**Small-molecule composition of human breast milk at 2 weeks postpartum from normal-weight mothers**

Breast milk was collected from normal-weight women two weeks after delivery, in a cohort designed to compare milk from normal-weight and obese mothers. Small polar metabolites, sugars, free fatty acids and sterols were profiled by gas chromatography–time-of-flight mass spectrometry after chemical derivatization. At two weeks, milk is in the transitional stage between colostrum and mature milk.

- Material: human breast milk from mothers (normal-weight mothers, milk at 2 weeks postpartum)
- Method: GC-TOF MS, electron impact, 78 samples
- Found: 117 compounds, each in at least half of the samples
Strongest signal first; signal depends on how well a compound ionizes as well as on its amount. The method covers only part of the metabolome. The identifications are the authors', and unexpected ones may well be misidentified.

1. Lactose
2. Glycerol
3. Urea
4. Stearic acid
5. Lauric acid
6. Cholesterol
7. MG 16:0
8. myo-Inositol
9. MG 18:1
10. Fucose
11. Palmitic acid
12. Oleic acid
13. Linoleic acid
14. Galactose
15. Myristic acid
16. Glucose
17. Zymosterol
18. MG 14:0
19. MG 18:0
20. Linolenic acid
21. Capric acid
22. Arachidonic acid
23. Pyroglutamic acid
24. Isopentadecanoic acid
25. Palmitoleic acid
26. Alanine
27. Myristoleic acid
28. Mannose
29. Phosphate
30. Valine
31. Fructose
32. Glycerol 3-phosphate
33. Heptadecanoic acid
34. Lyxitol
35. Sorbitol
36. 2-Hydroxybutyric acid
37. Squalene
38. Leucine
39. Erythritol
40. alpha-Tocopherol
41. Lactic acid | seen in 75 of 78
42. Arachidic acid
43. Ribitol
44. Dihydroxyacetone
45. Leucrose
46. Gluconic acid lactone
47. Glycolic acid
48. Glyceric acid
49. Citric acid
50. Threonic acid
51. 1,5-Anhydroglucitol
52. Gamma-tocopherol
53. Ribose
54. Deoxypentitol
55. Xylitol
56. Proline
57. Dodecanol
58. Adipic acid
59. delta-Tocopherol
60. Isoleucine
61. Tyrosine
62. Xylose
63. 1-Methylgalactose
64. Xylonolactone
65. Shikimic acid
66. 3-Hydroxybutyric acid
67. Glutamic acid
68. Creatinine
69. Glycine
70. Lyxose
71. Threonine
72. Glycerol 3-galactoside
73. Pseudouridine
74. Raffinose
75. Uric acid
76. Pantothenic acid
77. Octadecanol
78. N-Acetylmannosamine
79. Xylulose
80. Threitol
81. Glutamine
82. N-Acetylhexosamine
83. Fumaric acid
84. Levoglucosan
85. Succinic acid
86. Erythrono-1,4-lactone
87. Glycerol 2-phosphate
88. Galactinol
89. MGMG 16:0
90. Phenylalanine
91. Gondoic acid
92. UDP-glucuronic acid
93. Indole-3-propionic acid
94. Ricinoleic acid
95. Mannitol
96. 1,2,4-Benzenetriol
97. Phosphoethanolamine
98. Gluconic acid
99. beta-Alanine
100. Maltotriose
101. Serine
102. Lanosterol
103. Inositol 4-phosphate | seen in 76 of 78
104. Glutaric acid
105. Uridine
106. Malic acid
107. Uracil
108. Trisaccharide
109. Hydroquinone
110. N-Acetylgalactosamine
111. Ribonic acid
112. Aspartic acid
113. Methionine
114. Guanine
115. Orotic acid
116. 4-Hydroxyphenyllactic acid
117. Isothreonic acid

Lactose, the main carbohydrate of human milk, dominates the list, followed by glycerol and urea, a major part of milk's non-protein nitrogen. Many of the other leading entries are free fatty acids and monoacylglycerols such as stearic, lauric, palmitic and oleic acids and MG 16:0. These may partly come from breakdown of milk fat triglycerides during storage and thawing rather than reflecting the secreted milk.